== Mus musculus Transmembrane and ubiquitin-like domain-containing protein 1 (Tmub1) ==

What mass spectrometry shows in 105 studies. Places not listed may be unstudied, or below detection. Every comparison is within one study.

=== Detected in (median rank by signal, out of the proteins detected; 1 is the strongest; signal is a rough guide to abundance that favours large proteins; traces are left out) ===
• splenic red pulp macrophages [#1600 of 6400 (1 study)]
• peritoneal macrophages [#1700 of 6800 (1 study)]
• activated CD4+ T cells [#1900 of 4600 (2 studies)]
• pancreatic islets [#2400 of 7200 (2 studies, 2200 to 2700)]
• intestinal epithelial cells [#2500 of 7300 (1 study)]
• quadriceps muscle [#2100 of 4000 (1 study)]
• cortex [#2900 of 6700 (1 study)]
• hypothalamus [#3000 of 6700 (4 studies, 1800 to 4200)]
• cerebral cortex [#3200 of 7200 (3 studies, 3100 to 5600)]
• retina [#3300 of 7300 (3 studies, 2300 to 5000)]
• small cell lung cancer cells [#2900 of 5700 (1 study)]
• spermatogonia [#2600 of 4600 (1 study)]
• cerebellum [#3200 of 6600 (5 studies, 2000 to 3800)]
• olfactory bulb [#2900 of 5200 (2 studies, 2000 to 3700)]
• kidney glomerulus [#3700 of 8800 (1 study)]
• colon epithelium (Mus musculus with Citrobacter rodentium) [#3200 of 6300 (1 study)]
• immortalized bone marrow-derived macrophages [#2900 of 5100 (1 study)]
• brain [#3500 of 7500 (9 studies, middle half 3400 to 4500)]
• kidney tubules [#3200 of 6100 (2 studies, 3100 to 3300)]
• dorsal root ganglion [#3900 of 8800 (2 studies, 3000 to 4700)]
• dentate gyrus [#2900 of 4700 (1 study)]
• midbrain [#3000 of 5100 (1 study)]
• mast cells [#3400 of 6600 (1 study)]
• Paneth cells (Mus musculus with Salmonella enterica) [#2800 of 4600 (1 study)]
• naive CD4+ T cells [#2600 of 3800 (1 study)]
• neural progenitor cells [#3400 of 6300 (1 study)]
• colon [#4200 of 9400 (2 studies, 3900 to 4500)]
• Paneth cells [#2900 of 4600 (1 study)]
• distal colon [#3400 of 6000 (1 study)]
• proximal colon [#3400 of 5900 (1 study)]
• CD4+ T cells [#3700 of 7100 (3 studies, 2900 to 3900)]
• IMG microglial cells [#3800 of 7300 (1 study)]
• pancreas [#3800 of 7400 (2 studies, 3100 to 4500)]
• hippocampus [#3600 of 6600 (11 studies, middle half 2900 to 3800)]
• ileum [#3600 of 6100 (1 study)]
• cortical neurons [#3800 of 6900 (3 studies, 2900 to 5800)]
• heart [#3700 of 6000 (1 study)]
• striatum [#3700 of 6100 (4 studies, 3300 to 5800)]
• intestine [#4200 of 7800 (2 studies, 3100 to 5400)]
• small intestine epithelium [#3300 of 4900 (1 study)]
• right ventricle [#3400 of 4900 (1 study)]
• primary neurons [#4800 of 9200 (1 study)]
• spinal cord macrophages [#4600 of 8400 (1 study)]
• liver [#4000 of 5900 (4 studies, 1500 to 5700)]
• glomerulus [#4400 of 7200 (2 studies, 3600 to 5300)]
• gonadal white adipocytes [#4600 of 7600 (1 study)]
• prefrontal cortex [#4100 of 6200 (1 study)]
• lung [#5100 of 9100 (3 studies, 5000 to 6200)]
• thymus [#4700 of 7900 (2 studies, 4500 to 4900)]
• Th17 cells [#4100 of 6000 (1 study)]
• colon epithelial cells [#4400 of 6800 (3 studies, 3200 to 5000)]
• kidney [#4700 of 7700 (4 studies, 3600 to 5100)]
• thalamus [#5100 of 8800 (1 study)]
• pancreatic cancer cells [#4600 of 7100 (1 study)]
• hepatoma cells [#5200 of 8600 (1 study)]
• spleen [#5200 of 8300 (3 studies, 4400 to 5500)]
• microglia [#5300 of 8500 (2 studies, 4900 to 5700)]
• large intestine [#5000 of 7300 (1 study)]
• ML-1 cells [#5000 of 7100 (1 study)]
• hippocampal neurons [#5500 of 8000 (1 study)]
• testis [#5800 of 8900 (2 studies, 4700 to 7000)]
• thoracic aorta [#5500 of 7900 (1 study)]
• glomeruli [#6800 of 9700 (1 study)]

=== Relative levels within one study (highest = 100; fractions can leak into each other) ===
• cerebellum 100, tectum 86, frontal cortex 64, septum 64, down to olfactory bulb 35

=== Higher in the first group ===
• primary B cells from mouse lymph nodes; activated vs naive: 1.6-fold (n=3)
• cultured dorsal root ganglion explants of adult wild-type mice; oxaliplatin (50 uM, 48 h) vs vehicle: 1.6-fold (n=4)
• liver of mice; CDAHFD vs regular chow: 1.9-fold (n=6)
• liver of male C57BL/6J mice; cold (5 °C) vs thermoneutral (30 °C), 3 weeks: 4.2-fold (n=8)
• cytoplasmic fraction of livers from 3-month-old C57BL/6 mice; hepatocyte-specific Atg7 knockout vs control: 4.1-fold
• spleen of C57BL/6J mice; 4 weeks vs 1 week of age: 1.7-fold (n=10)

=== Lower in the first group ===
• CD19+ B cells sorted from lymph nodes of adult C57BL/6 mice; LPS and IL-4 (24 h) vs naive: 3.8-fold (n=3)
• B cells purified from lymph nodes of adult C57BL/6 mice; anti-CD40 + IL-4 (40 h) vs naive: 1.8-fold (n=3)
• B cells purified from lymph nodes of adult C57BL/6 mice; anti-IgM (40 h) vs naive: 2.3-fold (n=3)
• B cells purified from lymph nodes of adult C57BL/6 mice; anti-IgM + anti-CD40 (40 h) vs naive: 2.5-fold (n=3)
• B cells purified from lymph nodes of adult C57BL/6 mice; anti-IgM + anti-CD40 + IL-4 (40 h) vs naive: 3.9-fold (n=3)
• B cells purified from lymph nodes of adult C57BL/6 mice; anti-IgM + IL-4 (40 h) vs naive: 2.8-fold (n=3)
• primary CD4+ T cells from mice transduced with a Foxk1 vector vs primary CD4+ T cells from mice transduced with an empty vector; FOXK1 overexpression vs empty vector, both activated with CD3/CD28 for 48 h: 1.6-fold (n=4)
• decellularized extracellular matrix of colon from mice; DSS colitis day 80 vs healthy: 2.4-fold (n=5)
• ZFP143-FKBP knock-in E14 mouse embryonic stem cells; dTAG-V1 (24 h) vs DMSO: 3.7-fold (n=4)
• primary hepatocytes isolated from liver of adult male C57BL/6NTac mice and 2D-cultured vs liver of adult male C57BL/6NTac mice; 24 h 2D culture of primary hepatocytes vs whole liver: 1.7-fold (n=8)

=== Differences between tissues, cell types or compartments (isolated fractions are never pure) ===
• Mus musculus nuclear extract; kidney vs liver, ZT4: 3.2-fold higher (n=3)
• Mus musculus nuclear extract; kidney vs liver, ZT7: 2.1-fold higher (n=3)

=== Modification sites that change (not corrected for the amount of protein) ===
• S71 phosphorylation (Q9JMG3): mouse Ba/F3 pro-B cells expressing JAK2 V617F; MEK inhibitor vs DMSO: 1.7-fold higher (n=4)
• S71 phosphorylation (Q9JMG3): cultured hippocampal neurons from mouse embryos (DIV21); high KCl (56 mM, 5 min) vs low KCl (5.6 mM, 5 min): 2.1-fold lower (n=4)